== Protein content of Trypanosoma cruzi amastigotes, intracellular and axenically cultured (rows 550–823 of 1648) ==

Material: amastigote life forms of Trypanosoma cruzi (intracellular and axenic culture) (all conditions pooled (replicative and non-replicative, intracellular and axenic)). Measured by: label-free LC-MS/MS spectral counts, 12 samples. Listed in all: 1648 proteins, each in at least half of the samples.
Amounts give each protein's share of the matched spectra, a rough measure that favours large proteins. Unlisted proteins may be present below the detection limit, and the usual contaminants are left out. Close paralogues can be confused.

Mevalonate kinase (Tc00.1047053436521.9): 550 ppm; Heat shock protein HslVU, ATPase subunit HslU, putative (Q4DRN5): 550 ppm; U-rich RNA-binding protein UBP-2 (Q4E1N4): 550 ppm; Succinyl-CoA:3-ketoacid-coenzyme A transferase (Tc00.1047053504153.360): 550 ppm; Mitochondrial RNA binding complex 1 subunit (Tc00.1047053510091.110): 550 ppm; Glutamine synthetase, putative (Tc00.1047053503405.10): 550 ppm; RNA-binding protein (Tc00.1047053506773.20): 540 ppm; Proteasome subunit beta (Q4DND1): 540 ppm; Ribosomal protein S20, putative (Tc00.1047053508475.10): 530 ppm; Mitochondrial processing peptidase alpha subunit, putative (Tc00.1047053507547.30): 530 ppm; ATP-dependent RNA helicase eIF4A (Tc00.1047053510741.180): 530 ppm; Eukaryotic translation initiation factor 2 subunit, putative (Tc00.1047053503819.30): 530 ppm; Retrotransposon hot spot (RHS) protein, putative (Tc00.1047053507611.10): 530 ppm; Coatomer gamma subunit, putative (Tc00.1047053508827.139): 530 ppm; 60S ribosomal protein L27a (Tc00.1047053508461.500): 530 ppm.
SNF-7-like protein, putative (Tc00.1047053506957.110): 520 ppm; Nucleoporin (Tc00.1047053504153.330): 520 ppm; Immunodominant antigen, putative (Tc00.1047053506659.10): 520 ppm; Fumarate hydratase (Tc00.1047053507257.60): 520 ppm; 40S ribosomal protein S12 (Tc00.1047053503395.50): 520 ppm; 40S ribosomal protein S26 (Tc00.1047053503801.20): 520 ppm; DJ-1_PfpI domain-containing protein (Q4D586): 520 ppm; Short-chain dehydrogenase (Tc00.1047053509767.170): 520 ppm; Uncharacterized protein (Tc00.1047053508909.210): 520 ppm; Axoneme central apparatus protein, putative (Tc00.1047053510955.40): 520 ppm; CS domain-containing protein (Tc00.1047053511803.40): 520 ppm; DNA-damage inducible protein DDI1-like protein, putative (Tc00.1047053511585.40): 520 ppm; 60S acidic ribosomal protein P2, putative (Tc00.1047053505977.26): 510 ppm; Uncharacterized protein (Tc00.1047053510989.60): 510 ppm; Uncharacterized protein (Tc00.1047053503541.40): 510 ppm.
Pumilio/PUF RNA binding protein 6, putative (Tc00.1047053510125.10): 510 ppm; C2H2-type domain-containing protein (Tc00.1047053510149.70): 510 ppm; Mitogen activated protein kinase, putative (Tc00.1047053510123.20): 510 ppm; C3H1-type domain-containing protein (Tc00.1047053506733.140): 510 ppm; OMPdecase (Tc00.1047053507059.60): 510 ppm; Uncharacterized protein (Tc00.1047053509267.70): 500 ppm; 40S ribosomal protein S14, putative (Tc00.1047053409117.20): 500 ppm; Cytochrome b5 heme-binding domain-containing protein (Tc00.1047053506247.310): 500 ppm; Uncharacterized protein (Tc00.1047053506679.130): 500 ppm; RNA-binding protein, putative (Tc00.1047053506649.80): 500 ppm; Uncharacterized protein (Tc00.1047053508719.30): 500 ppm; Elongation factor 1-alpha (Q4CXI1): 500 ppm; FLA1-binding protein (Tc00.1047053503571.19): 500 ppm; Peptidyl-prolyl cis-trans isomerase (Tc00.1047053506413.80): 500 ppm; Vesicle-fusing ATPase (Tc00.1047053508995.40): 490 ppm.
Phosphoenolpyruvate phosphomutase (Tc00.1047053511589.140): 490 ppm; 60S ribosomal protein L27 (Q4D604): 490 ppm; Uncharacterized protein (Tc00.1047053506513.180): 490 ppm; 3-ketoacyl-CoA reductase (Tc00.1047053510257.60): 490 ppm; Acetylornithine deacetylase-like, putative (Tc00.1047053508971.40): 480 ppm; Calpain cysteine peptidase, putative (Tc00.1047053505985.9): 480 ppm; Double-stranded DNA-binding domain containing protein (Tc00.1047053507077.50): 480 ppm; MIF4G domain-containing protein (Tc00.1047053508277.340): 480 ppm; Histone H2A (Tc00.1047053511323.40): 480 ppm; Importin subunit alpha (Tc00.1047053509965.110): 480 ppm; 60S ribosomal protein l36, putative (Q4CTG8): 480 ppm; Katanin-like protein, putative (Tc00.1047053508153.330): 480 ppm; 60S ribosomal protein L23a, putative (Tc00.1047053509151.140): 480 ppm; DFRP_C domain-containing protein (Tc00.1047053503897.30): 470 ppm; Nucleolar protein, putative (Tc00.1047053506189.10): 470 ppm.
60S ribosomal protein L23, putative (Q4E4R0): 470 ppm; 60S acidic ribosomal protein P2, putative (Q4DLC3): 470 ppm; 40S ribosomal protein S25 (Tc00.1047053504105.94): 470 ppm; Uncharacterized protein (Tc00.1047053508489.30): 470 ppm; Pre-mRNA-processing factor 19 (Tc00.1047053509103.10): 470 ppm; Transketolase (Tc00.1047053511903.120): 470 ppm; 60S ribosomal protein L35, putative (Tc00.1047053509979.90): 470 ppm; Transcription elongation factor S-II, putative (Tc00.1047053511115.40): 470 ppm; Eukaryotic translation initiation factor 5B (Tc00.1047053511111.10): 470 ppm; ABC transporter domain-containing protein (Tc00.1047053511725.80): 470 ppm; Tetratricopeptide SHNi-TPR domain-containing protein (Tc00.1047053510719.310): 460 ppm; Guanine nucleotide-binding protein subunit beta-like protein (Tc00.1047053511693.70): 460 ppm; Flagellar attachment zone protein 1 conserved domain-containing protein (Tc00.1047053510877.20): 460 ppm; Phospholipase B-like (Tc00.1047053510825.30): 460 ppm; 5'-3' exonuclease XNRA, putative (Tc00.1047053507817.80): 460 ppm.
Small ubiquitin protein, putative (Tc00.1047053507809.70): 460 ppm; RanBD1 domain-containing protein (Tc00.1047053508727.60): 460 ppm; SNAP protein (Tc00.1047053509073.50): 460 ppm; Eukaryotic translation initiation factor 3 subunit I (Q4D452): 460 ppm; GP-PDE domain-containing protein (Tc00.1047053511071.100): 460 ppm; RNA-binding protein 6, putative (Q4CV65): 460 ppm; Serine/threonine-protein kinase A, putative (Tc00.1047053507897.30): 460 ppm; 40S ribosomal protein S3, putative (Tc00.1047053430605.29): 460 ppm; Aspartyl aminopeptidase, putative (Tc00.1047053508153.180): 460 ppm; RESC1/2 CYTH-like domain-containing protein (Tc00.1047053506859.70): 460 ppm; Stress-inducible protein STI1-like, putative (Tc00.1047053509757.30): 460 ppm; Mitochondrial phosphate transporter, putative (Tc00.1047053509551.30): 460 ppm; PHB domain-containing protein (Tc00.1047053506591.30): 460 ppm; Proteasome alpha 7 subunit, putative (Q4CTU6): 460 ppm; 40S ribosomal protein S11, putative (Q4CRH9): 450 ppm.
Cytochrome c, putative (Tc00.1047053506949.50): 450 ppm; Choline/carnitine O-acyltransferase, putative (Tc00.1047053507211.10): 450 ppm; Tcp10_C domain-containing protein (Tc00.1047053509589.50): 450 ppm; Rab1 small GTP-binding protein, putative (Tc00.1047053503689.4): 450 ppm; Cytochrome b5-like, putative (Tc00.1047053506753.110): 450 ppm; Inosine-adenosine-guanosine-nucleoside hydrolase, putative (Tc00.1047053510315.10): 450 ppm; Uncharacterized protein (Tc00.1047053510609.20): 450 ppm; Alanine--tRNA ligase (Q4D747): 450 ppm; Galactokinase, putative (Tc00.1047053508465.90): 450 ppm; Spermidine synthase, putative (Tc00.1047053503855.20): 450 ppm; Ran-binding protein 1, putative (Tc00.1047053507099.30): 450 ppm; Dolichyl-diphosphooligosaccharide--protein glycotransferase (Tc00.1047053505163.80): 450 ppm; Uncharacterized protein (Tc00.1047053506691.70): 450 ppm; Aminoacylase, putative (Tc00.1047053506363.70): 440 ppm; Uncharacterized protein (Tc00.1047053507485.110): 440 ppm.
CCR4-NOT transcription complex subunit 10 (Tc00.1047053508727.9): 440 ppm; UDP-glucose 4-epimerase (Tc00.1047053506811.190): 440 ppm; Centrin, putative (Tc00.1047053506401.90): 440 ppm; Ribonucloprotein (Tc00.1047053508277.120): 440 ppm; Eukaryotic translation initiation factor 3 subunit 7-like protein, putative (Tc00.1047053506943.160): 440 ppm; Glucose-6-phosphate dehydrogenase, putative (Tc00.1047053436535.19): 440 ppm; Protein kinase, putative (Tc00.1047053511249.60): 440 ppm; Uncharacterized protein (Tc00.1047053509895.20): 440 ppm; Cruzipain, putative (Tc00.1047053507603.270): 440 ppm; Trypanothione synthetase (TRS): 440 ppm; Eukaryotic release factor 3, putative (Tc00.1047053508041.60): 440 ppm; 2-oxoisovalerate dehydrogenase subunit alpha (Tc00.1047053508781.110): 440 ppm; Flagellum attachment zone protein 3 (Tc00.1047053508777.30): 440 ppm; Uncharacterized protein (Tc00.1047053506297.220): 430 ppm; Adenylate kinase, putative (Tc00.1047053510243.50): 430 ppm.
Uncharacterized protein (Tc00.1047053509011.60): 430 ppm; p21 antigen protein, putative (Tc00.1047053510429.50): 430 ppm; Heat shock protein DnaJ, putative (Q4E1D7): 430 ppm; Nascent polypeptide-associated complex subunit beta (Tc00.1047053511231.80): 430 ppm; Dynein intermediate chain, putative (Tc00.1047053507669.70): 430 ppm; 40S ribosomal protein S15, putative (Tc00.1047053511809.130): 430 ppm; RRM domain-containing protein (Tc00.1047053508569.90): 430 ppm; Mitochondrial RNA binding protein 1, putative (Tc00.1047053509831.36): 420 ppm; CAS/CSE/importin domain protein, putative (Tc00.1047053506835.80): 420 ppm; Nucleolar RNA-binding protein, putative (Q4D244): 420 ppm; Procyclic form surface glycoprotein, putative (Tc00.1047053507711.100): 420 ppm; UV excision repair protein RAD23 (Tc00.1047053509669.90): 420 ppm; START domain-containing protein (Tc00.1047053506297.60): 420 ppm; Centrin, putative (Tc00.1047053506559.380): 420 ppm; V-type proton ATPase subunit G (Tc00.1047053506375.110): 420 ppm.
Guanine nucleotide-binding protein subunit beta-like protein (Tc00.1047053503897.40): 420 ppm; RRM domain-containing protein (Tc00.1047053511871.110): 420 ppm; NOT2_3_5 domain-containing protein (Q4D9U9): 420 ppm; Uncharacterized protein (Tc00.1047053511693.20): 420 ppm; AMMECR1 domain-containing protein (Tc00.1047053509161.60): 420 ppm; Paraflagellar rod component (Tc00.1047053508547.160): 410 ppm; Retrotransposon hot spot (RHS) protein, putative (Tc00.1047053507881.20): 410 ppm; TPR-repeat protein (Tc00.1047053506337.180): 410 ppm; Bromo domain-containing protein (Tc00.1047053506553.20): 410 ppm; Flagellar attachment zone protein 1 conserved domain-containing protein (Tc00.1047053506147.110): 410 ppm; Small GTP-binding protein Rab11, putative (Tc00.1047053506151.30): 410 ppm; tRNA-binding domain-containing protein (Tc00.1047053508321.50): 410 ppm; Glycylpeptide N-tetradecanoyltransferase (Tc00.1047053506525.80): 400 ppm; Ribosomal protein L35A, putative (Tc00.1047053506559.470): 400 ppm; Uncharacterized protein (Tc00.1047053506885.260): 400 ppm.
Ubiquitin-like domain-containing protein (Q4DAJ4): 400 ppm; NTF2 domain-containing protein (Tc00.1047053507993.40): 400 ppm; Letm1 RBD domain-containing protein (Tc00.1047053507951.270): 400 ppm; CS domain-containing protein (Tc00.1047053509551.70): 400 ppm; CS domain-containing protein (Q4D0E0): 400 ppm; Alkyl-dihydroxyacetone phosphate synthase, putative (Tc00.1047053505807.110): 400 ppm; Serine/threonine-protein phosphatase (Tc00.1047053508815.110): 400 ppm; 40S ribosomal protein S15a, putative (Q4CP93): 400 ppm; Proteasome regulatory non-ATPase subunit 7, putative (Tc00.1047053508707.90): 400 ppm; Ribosomal protein L24, putative (Tc00.1047053503611.20): 400 ppm; Ubiquitin-fold modifier 1 (Tc00.1047053507275.24): 400 ppm; Calmodulin, putative (Tc00.1047053506835.60): 390 ppm; Abhydrolase_3 domain-containing protein (Tc00.1047053505229.10): 390 ppm; Peptidyl-prolyl cis-trans isomerase (Tc00.1047053508577.140): 390 ppm; Soluble N-ethylmaleimide sensitive factor (NSF) attachment protein, putative (Tc00.1047053506363.150): 390 ppm.
Uncharacterized protein (Tc00.1047053507053.40): 390 ppm; Phenylalanine--tRNA ligase (Tc00.1047053511727.140): 390 ppm; UDP-glucuronate decarboxylase (Tc00.1047053509965.380): 390 ppm; CHCH domain-containing protein (Tc00.1047053508137.20): 390 ppm; ADP-ribosylation factor GTPase activating protein 1, putative (Tc00.1047053507507.20): 390 ppm; Ankyrin/TPR repeat protein (Tc00.1047053507669.160): 390 ppm; Paraflagellar rod component (Tc00.1047053507625.120): 390 ppm; Translation initiation factor, putative (Tc00.1047053511303.60): 390 ppm; Uncharacterized protein (Tc00.1047053504427.140): 390 ppm; 50S ribosomal protein L7Ae, putative (Tc00.1047053507053.10): 390 ppm; Phosphoacetylglucosamine mutase (Tc00.1047053508569.80): 380 ppm; 40S ribosomal protein S13, putative (Tc00.1047053510029.70): 380 ppm; Glutamate--cysteine ligase (Tc00.1047053507625.99): 380 ppm; Cystathione gamma lyase, putative (Tc00.1047053510741.10): 380 ppm; Acyl-CoA dehydrogenase, putative (Q4DLR8): 380 ppm.
Paraflagellar rod component (Tc00.1047053511733.90): 380 ppm; Uncharacterized protein (Tc00.1047053508813.60): 380 ppm; Serine/threonine protein kinase, putative (Tc00.1047053508479.150): 380 ppm; Ribose 5-phosphate isomerase (Tc00.1047053509199.24): 380 ppm; Elongation factor TU, putative (Tc00.1047053506357.40): 380 ppm; Uncharacterized protein (Tc00.1047053506797.50): 380 ppm; Heat shock protein 70 (Hsp70) (Tc00.1047053506885.440): 380 ppm; U2 splicing auxiliary factor, putative (Tc00.1047053503577.20): 380 ppm; Intraflagellar transport complex B protein 46 C terminal (Tc00.1047053511751.60): 380 ppm; Ubiquitin carboxyl-terminal hydrolase (Tc00.1047053510945.10): 370 ppm; Glutamate dehydrogenase, putative (Tc00.1047053505843.10): 370 ppm; Orotidine 5'-phosphate decarboxylase (Tc00.1047053508373.29): 370 ppm; RRM domain-containing protein (Tc00.1047053508879.80): 370 ppm; Uncharacterized protein (Tc00.1047053506835.99): 370 ppm; Eukaryotic translation initiation factor 3 (EIF-3) interacting protein, putative (Tc00.1047053508169.90): 370 ppm.
Adenosine kinase (Q4CVK9): 370 ppm; Trans-sialidase, putative (Tc00.1047053507907.20): 370 ppm; 40S ribosomal protein S24 (Tc00.1047053507681.150): 370 ppm; BSD domain-containing protein (Tc00.1047053506895.20): 370 ppm; Hypoxanthine-guanine phosphoribosyltransferase, putative (Tc00.1047053506457.40): 370 ppm; Uncharacterized protein (Tc00.1047053510523.29): 370 ppm; Mitogen-activated protein kinase (Tc00.1047053510295.50): 370 ppm; Proteasome subunit beta (Tc00.1047053507603.40): 370 ppm; BRO1 domain-containing protein (Tc00.1047053506127.150): 360 ppm; Coatomer subunit beta' (Tc00.1047053507105.10): 360 ppm; Trichohyalin, putative (Q4CQV5): 360 ppm; Cytosolic leucyl aminopeptidase, putative (Tc00.1047053510515.60): 360 ppm; Uncharacterized protein (Tc00.1047053511363.4): 360 ppm; 40S ribosomal protein S8 (Q4CLU9): 360 ppm; Electron transfer flavoprotein-ubiquinone oxidoreductase (Tc00.1047053506401.220): 360 ppm.
Ubiquitin-conjugating enzyme E2, putative (Tc00.1047053508303.4): 360 ppm; Calpain-like cysteine peptidase, putative (Tc00.1047053508999.190): 360 ppm; 60S acidic ribosomal protein P2, putative (Tc00.1047053510309.40): 360 ppm; Glutamine amidotransferase (Tc00.1047053511807.110): 360 ppm; Monooxygenase, putative (Tc00.1047053508173.100): 360 ppm; IFT80/172/WDR35 TPR domain-containing protein (Tc00.1047053509695.90): 360 ppm; Reticulon-like protein (Tc00.1047053511517.37): 360 ppm; Flagellum-adhesion glycoprotein, putative (Tc00.1047053503571.10): 360 ppm; 26S proteasome regulatory non-ATPase subunit, putative (Tc00.1047053504221.20): 360 ppm; Mitochondrial RNA-binding protein 2, putative (Q4DWJ0): 360 ppm; RRM domain-containing protein (Tc00.1047053507515.40): 360 ppm; Prohibitin (Tc00.1047053508837.120): 360 ppm; RRM domain-containing protein (Tc00.1047053506797.120): 360 ppm; Ribosomal protein S19, putative (Q4D6N9): 350 ppm; Guanine nucleotide-binding protein subunit beta-like protein (Tc00.1047053503479.40): 350 ppm.
Eukaryotic translation initiation factor 4E type 6 (Tc00.1047053508207.180): 350 ppm; V-type proton ATPase subunit C (Tc00.1047053511277.240): 350 ppm; Uncharacterized protein (Tc00.1047053509647.170): 350 ppm; Uncharacterized protein (Tc00.1047053506287.120): 350 ppm; Replication Factor A 28 kDa subunit, putative (Tc00.1047053510821.50): 350 ppm; Succinate dehydrogenase cytochrome B subunit (Q4D4V5): 350 ppm; Prefoldin, putative (Tc00.1047053506859.90): 350 ppm; DUF1663 domain-containing protein (Tc00.1047053511809.90): 350 ppm; Rab-GAP TBC domain-containing protein (Tc00.1047053508231.170): 350 ppm; Casein kinase II, putative (Tc00.1047053510761.60): 350 ppm; Adenylate kinase, putative (Q4D818): 350 ppm; Prefoldin subunit, putative (Q4DCD5): 350 ppm; Mitochondrial ATP synthase epsilon chain (Tc00.1047053508661.34): 350 ppm; Uncharacterized protein (Tc00.1047053503899.80): 350 ppm; Guanine nucleotide-binding protein subunit beta-like protein (Tc00.1047053507521.140): 340 ppm.
Cytochrome-c oxidase (Q4CS80): 340 ppm; Ubiquitin fusion degradation protein 2, putative (Tc00.1047053509965.250): 340 ppm; Eukaryotic translation initiation factor 6 (EIF6): 340 ppm; RNA-binding protein, putative (Q4CWN2): 340 ppm; C-8 sterol isomerase, putative (Tc00.1047053510329.90): 340 ppm; 60S ribosomal protein L44, putative (Q4CV79): 340 ppm; Amastin, putative (Tc00.1047053507485.130): 340 ppm; Rab-GAP TBC domain-containing protein (Tc00.1047053506251.30): 340 ppm; 3-oxo-5-alpha-steroid 4-dehydrogenase, putative (Tc00.1047053457251.10): 340 ppm; Uncharacterized protein (Tc00.1047053504881.30): 340 ppm; Fatty acyl CoA synthetase 2, putative (Tc00.1047053506829.110): 340 ppm; Thiolase protein-like protein (Tc00.1047053511003.60): 340 ppm; Cytochrome c1, heme protein, mitochondrial, putative (Tc00.1047053511391.160): 340 ppm; Protein transport protein sec13, putative (Tc00.1047053506525.20): 340 ppm; HTH cro/C1-type domain-containing protein (Tc00.1047053506211.170): 340 ppm.
Profilin (Q4CMM4): 340 ppm; Sarcoplasmic reticulum glycoprotein, putative (Tc00.1047053506559.270): 330 ppm; Kinetoplast DNA-associated protein, putative (Tc00.1047053509793.30): 330 ppm; Non-specific serine/threonine protein kinase (Tc00.1047053508541.230): 330 ppm; Aldehyde dehydrogenase, putative (Tc00.1047053506943.4): 330 ppm; Leishmanolysin-like peptidase (Tc00.1047053508073.10): 330 ppm; Uncharacterized protein (Tc00.1047053507513.100): 330 ppm; Uncharacterized protein (Tc00.1047053506825.200): 330 ppm; Mago nashi-like protein, putative (Tc00.1047053506945.200): 330 ppm; SPFH domain / Band 7 family protein, putative (Tc00.1047053509885.30): 330 ppm; Uncharacterized protein (Tc00.1047053510421.220): 330 ppm; Histone H2B (Q4DHB9): 330 ppm; Inositol-3-phosphate synthase (Tc00.1047053507609.60): 330 ppm; Small GTP-binding protein, putative (Tc00.1047053509539.50): 330 ppm; Guanine nucleotide-binding protein beta subunit-like protein, putative (Tc00.1047053507669.170): 330 ppm.
Translocon-associated protein subunit beta (Q4CPJ7): 330 ppm; Nucleoporin (Q4CR42): 330 ppm; Phosphatase-like protein, putative (Q4D4L3): 330 ppm; Trans-sialidase, putative (Tc00.1047053509777.30): 330 ppm.